Protein abundance in an Escherichia coli BW25113 hisG deletion mutant carrying the kanamycin cassette (1 to 313 of 2509)

Escherichia coli K-12 strain BW25113 cells lacking hisG were grown to mid-exponential phase and lysed whole for proteome measurement. hisG encodes ATP phosphoribosyltransferase, the first enzyme of histidine biosynthesis and the first structural gene of the his operon. The gene was replaced by a kanamycin resistance cassette following the Keio collection design, which keeps the last 21 nucleotides of the deleted gene to preserve the downstream ribosome binding site. Nonetheless, the study found that the gene directly downstream of such deletions often has lower protein levels. The mutant belongs to a study of how such deletions affect expression of neighbouring genes in the same operon.

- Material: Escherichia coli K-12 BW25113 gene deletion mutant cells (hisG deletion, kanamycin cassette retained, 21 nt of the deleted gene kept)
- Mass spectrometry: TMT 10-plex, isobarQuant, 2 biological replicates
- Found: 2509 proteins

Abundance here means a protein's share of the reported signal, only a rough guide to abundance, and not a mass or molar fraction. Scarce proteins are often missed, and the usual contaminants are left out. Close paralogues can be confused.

tufA: 15000 ppm; rpsA: 12000 ppm; tnaA: 10000 ppm; fusA: 9100 ppm; rpoB: 8200 ppm; groEL: 8000 ppm; gapA: 7800 ppm; rpoC: 7700 ppm; aceE: 7400 ppm.
tig: 7000 ppm; ompA: 6700 ppm; pflB: 6200 ppm; rplA: 6000 ppm; tsf: 5300 ppm; acnB: 5200 ppm; dnaK: 4800 ppm; eno: 4800 ppm; rplE: 4700 ppm.
infB: 4600 ppm; ompC: 4600 ppm; atpA: 4500 ppm; pgk: 4300 ppm; talB: 4300 ppm; atpD: 4300 ppm; rpsD: 4000 ppm; adhE: 3800 ppm; aceF: 3800 ppm.
rpsG: 3700 ppm; glpK: 3700 ppm; ileS: 3700 ppm; pgi: 3700 ppm; mglB: 3700 ppm; ompF: 3600 ppm; rplI: 3500 ppm; pykF: 3400 ppm; rplD: 3300 ppm.
rplB: 3300 ppm; aspA: 3300 ppm; rplX: 3200 ppm; lpdA: 3100 ppm; rpsE: 3100 ppm; aspS: 3100 ppm; icd: 3100 ppm; glyS: 3100 ppm; rplC: 3100 ppm.
rpoA: 3000 ppm; rpsC: 3000 ppm; ahpC: 3000 ppm; rpsB: 3000 ppm; pheT: 2900 ppm; alaS: 2900 ppm; sucB: 2800 ppm; gatZ: 2800 ppm; valS: 2700 ppm.
rplM: 2700 ppm; pnp: 2700 ppm; rplS: 2700 ppm; rpsM: 2700 ppm; gnd: 2700 ppm; ettA: 2700 ppm; purA: 2600 ppm; metG: 2600 ppm; ackA: 2600 ppm.
pyrG: 2500 ppm; clpB: 2500 ppm; rplO: 2500 ppm; deoD: 2500 ppm; sucA: 2400 ppm; frdA: 2400 ppm; glpQ: 2300 ppm; nuoG: 2300 ppm; sucC: 2300 ppm.
glpD: 2300 ppm; fabB: 2300 ppm; sodA: 2300 ppm; bamA: 2200 ppm; malP: 2200 ppm; ptsI: 2200 ppm; rpsI: 2200 ppm; rplF: 2200 ppm; leuS: 2200 ppm.
manX: 2200 ppm; gltX: 2200 ppm; thrS: 2200 ppm; treC: 2100 ppm; secA: 2100 ppm; ftsZ: 2100 ppm; tktA: 2100 ppm; serS: 2100 ppm; rplQ: 2100 ppm.
rpsJ: 2100 ppm; gyrA: 2100 ppm; nuoC: 2100 ppm; deoC: 2000 ppm; rho: 2000 ppm; guaA: 2000 ppm; ahpF: 2000 ppm; proS: 2000 ppm; rpmE: 2000 ppm.
nusA: 2000 ppm; gyrB: 1900 ppm; gltA: 1900 ppm; narG: 1900 ppm; maeB: 1900 ppm; accC: 1900 ppm; aspC: 1900 ppm; rpsH: 1900 ppm; oppA: 1900 ppm.
fabA: 1900 ppm; rplJ: 1800 ppm; nrdA: 1800 ppm; hslU: 1800 ppm; malE: 1800 ppm; pckA: 1800 ppm; lon: 1800 ppm; ftsH: 1800 ppm; katG: 1800 ppm.
rpmB: 1800 ppm; deoB: 1800 ppm; deaD: 1800 ppm; lamB: 1800 ppm; surA: 1800 ppm; crr: 1800 ppm; rplV: 1800 ppm; mukB: 1800 ppm; groES: 1800 ppm.
rpoD: 1700 ppm; glyA: 1700 ppm; ppsA: 1700 ppm; fabG: 1700 ppm; gatY: 1700 ppm; rpsN: 1700 ppm; mdh: 1700 ppm; aceA: 1700 ppm; rplT: 1700 ppm.
rpsF: 1700 ppm; rne: 1700 ppm; pheS: 1700 ppm; frr: 1700 ppm; iscS: 1700 ppm; rplY: 1600 ppm; rpsT: 1600 ppm; pepD: 1600 ppm; lysU: 1600 ppm.
sdhA: 1600 ppm; fdoG: 1600 ppm; pta: 1600 ppm; putA: 1600 ppm; glnA: 1600 ppm; rplP: 1600 ppm; topA: 1600 ppm; rplL: 1500 ppm; polA: 1500 ppm.
glnS: 1500 ppm; pykA: 1500 ppm; rplK: 1500 ppm; lysS: 1500 ppm; gpmA: 1500 ppm; yhgF: 1500 ppm; sucD: 1500 ppm; rpsR: 1400 ppm; pgm: 1400 ppm.
ppiD: 1400 ppm; aldA: 1400 ppm; fhuA: 1400 ppm; cpdB: 1400 ppm; glpA: 1400 ppm; glmM: 1400 ppm; lpp: 1400 ppm; nuoF: 1400 ppm; prfB: 1400 ppm.
cspC: 1400 ppm; potD: 1400 ppm; rpmA: 1400 ppm; fecA: 1300 ppm; rnb: 1300 ppm; rplW: 1300 ppm; rplN: 1300 ppm; nanA: 1300 ppm; miaB: 1300 ppm.
zwf: 1300 ppm; gcvP: 1300 ppm; nrdD: 1300 ppm; ppa: 1300 ppm; accA: 1300 ppm; prlC: 1300 ppm; ompT: 1300 ppm; nirB: 1300 ppm; rpsS: 1300 ppm.
tabA: 1300 ppm; arcA: 1300 ppm; atpG: 1300 ppm; htpG: 1300 ppm; purB: 1300 ppm; rplR: 1300 ppm; fkpA: 1300 ppm; ychF: 1200 ppm; rpsK: 1200 ppm.
hflK: 1200 ppm; mdoG: 1200 ppm; greA: 1200 ppm; rapA: 1200 ppm; rplU: 1200 ppm; prfC: 1200 ppm; hldD: 1200 ppm; speA: 1200 ppm; ppc: 1200 ppm.
rpsU: 1200 ppm; narH: 1200 ppm; ompX: 1200 ppm; tpiA: 1200 ppm; TYPA: 1100 ppm; gpmI: 1100 ppm; tdcE: 1100 ppm; ffh: 1100 ppm; fbaA: 1100 ppm.
deoA: 1100 ppm; clpX: 1100 ppm; crp: 1100 ppm; cadA: 1100 ppm; fumA: 1100 ppm; dsdA: 1100 ppm; hns: 1100 ppm; adk: 1100 ppm; efp: 1100 ppm.
glmS: 1100 ppm; asnS: 1100 ppm; rbsB: 1100 ppm; kdsA: 1100 ppm; grpE: 1100 ppm; prc: 1100 ppm; yebC: 1100 ppm; guaB: 1100 ppm; gatD: 1100 ppm.
nagE: 1100 ppm; rfbB: 1100 ppm; rnr: 1000 ppm; tpx: 1000 ppm; ansB: 1000 ppm; argS: 1000 ppm; rpsL: 1000 ppm; glf: 1000 ppm; sodB: 1000 ppm.
fabF: 1000 ppm; pntA: 1000 ppm; tmaR: 1000 ppm; nusG: 1000 ppm; infC: 1000 ppm; bglX: 1000 ppm; purL: 1000 ppm; napA: 1000 ppm; wbbI: 1000 ppm.
prs: 990 ppm; menB: 990 ppm; pepN: 990 ppm; ispG: 980 ppm; mreB: 980 ppm; dksA: 970 ppm; pcnB: 960 ppm; metK: 960 ppm; plsB: 960 ppm.
pfkA: 950 ppm; acrB: 950 ppm; glpC: 950 ppm; rfbA: 950 ppm; skp: 940 ppm; upp: 940 ppm; fdnG: 930 ppm; dacA: 930 ppm; pal: 930 ppm.
ftsY: 930 ppm; pepB: 920 ppm; nanM: 920 ppm; uup: 910 ppm; rluF: 910 ppm; carB: 910 ppm; lepA: 900 ppm; murA: 900 ppm; atpF: 900 ppm.
accD: 900 ppm; ygfZ: 890 ppm; hsdM: 890 ppm; secD: 890 ppm; hupB: 890 ppm; ydgA: 890 ppm; ydgH: 890 ppm; rpmG: 890 ppm; kbl: 890 ppm.
yaeH: 880 ppm; glnH: 880 ppm; ridA: 880 ppm; pepA: 880 ppm; ndh: 870 ppm; lldD: 870 ppm; tolC: 860 ppm; pmbA: 860 ppm; thiI: 860 ppm.
hisS: 850 ppm; suhB: 850 ppm; ybiT: 840 ppm; cydA: 840 ppm; hldE: 840 ppm; cspE: 840 ppm; dadA: 830 ppm; rhlB: 830 ppm; ilvC: 830 ppm.
mglA: 830 ppm; hscA: 830 ppm; lptD: 820 ppm; galU: 820 ppm; rpmC: 820 ppm; trxA: 820 ppm; grcA: 820 ppm.

Translation and transcription machinery dominate the top: elongation factors Tu, G and Ts, ribosomal proteins, and RNA polymerase subunits, alongside glycolytic enzymes, pyruvate dehydrogenase and the major outer membrane proteins OmpA, OmpC and OmpF. Tryptophanase (tnaA) also ranks near the very top. Values are each protein's share of the summed intensity, not absolute amounts.